Felis catus RPS13 (Small ribosomal subunit protein uS15)

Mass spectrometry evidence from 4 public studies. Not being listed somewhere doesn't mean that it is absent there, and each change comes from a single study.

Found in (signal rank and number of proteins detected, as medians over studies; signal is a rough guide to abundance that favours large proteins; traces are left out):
connective tissue  no. 210 of 1800 (1 study)
skeletal muscle  no. 450 of 2100 (1 study)
oocytes  no. 610 of 3200 (1 study)
renal cortex  no. 960 of 2600 (1 study)
blood serum  no. 840 of 1600 (1 study)
renal medulla  no. 1100 of 2400 (1 study)